Polar metabolites in raw sweet basil leaves (Ocimum basilicum)

Sweet basil was bought from grocery stores, and the edible parts were chopped, freeze-dried and ground to a powder. The powder was extracted and analysed by reversed-phase liquid chromatography–mass spectrometry in positive ion mode, with the analysis aimed at water-soluble compounds.

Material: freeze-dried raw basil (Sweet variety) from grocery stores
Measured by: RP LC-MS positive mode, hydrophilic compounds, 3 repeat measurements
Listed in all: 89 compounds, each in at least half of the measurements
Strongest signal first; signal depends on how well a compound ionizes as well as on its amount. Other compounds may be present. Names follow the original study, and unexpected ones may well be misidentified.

1. Glutamine
2. Asparagine
3. Glutamic acid
4. Choline
5. Isoleucine
6. Arginine
7. Phenylalanine
8. Leucine
9. Valine
10. Phosphocholine
11. Aspartic acid
12. Tryptophan
13. Alanine
14. Threonine
15. Serine
16. Tyrosine
17. Glycerophosphocholine
18. Proline
19. Lysine
20. Phosphate
21. 2-Oxoarginine (tentative)
22. S-Methylmethionine
23. N-Acetylputrescine
24. Methylphosphate
25. Methionine
26. Adenosine
27. N6,N6,N6-Trimethyllysine
28. Nicotianamine
29. beta-Alanine
30. Nicotinic acid riboside
31. N-Monomethylarginine
32. Citrulline
33. Glycine
34. 4-Guanidinobutanoic acid
35. N-Acetylglucosamine or N-Acetylgalactosamine
36. Methionine sulfoxide
37. Hydroxyproline
38. Saccharopine
39. Glycerol 3-phosphate
40. 5'-Methylthioadenosine
41. N-Acetylproline
42. Pyridoxal
43. Glutamic acid gamma-methyl ester
44. gamma-Glutamylglutamine
45. N,N,N-Trimethyl-alanylproline betaine — detected in 2 of 3
46. N-Acetyl-1-methylhistidine (tentative)
47. Indole-3-carboxaldehyde
48. N-Methylproline
49. N-Acetylglutamic acid
50. Tyramine
51. Nicotinamide riboside
52. Hercynine (tentative)
53. Ornithine
54. 2-Hydroxyglutaric acid
55. N-Acetylhistidine
56. Glycerophosphoethanolamine
57. Nicotinic acid
58. Pyridoxine
59. 1-Methyladenine
60. Nicotinamide
61. Urocanic acid
62. NMN
63. Guanine
64. 5-Aminovaleric acid
65. N-Acetylarginine
66. gamma-Glutamylalanine
67. Thiamine
68. Homoserine lactone
69. N-Acetylserine
70. N-Acetylasparagine
71. 4-Acetamidobutanoic acid — detected in 2 of 3
72. N6-Methyllysine
73. Dimethylethanolamine
74. beta-Guanidinopropionic acid
75. 3-Ureidopropionic acid
76. 1-Methyladenosine
77. 2-Pyrrolidinone — detected in 2 of 3
78. Oxindolylalanine
79. N-alpha-Acetylornithine
80. Glycerophosphoserine (tentative) — detected in 2 of 3
81. Cytosine
82. Imidazoleacetic acid
83. Ethanolamine
84. N-Acetylmethionine sulfoxide
85. Glycylleucine
86. Cysteinylglycine
87. Kynurenine
88. 3-Amino-2-piperidone
89. Glycylvaline

Free amino acids lead the list, with glutamine and asparagine highest; these amides are the main forms in which plants move and store nitrogen. Choline and phosphocholine, intermediates of membrane phospholipid metabolism, also rank fairly high, and glycerophosphocholine appears further down.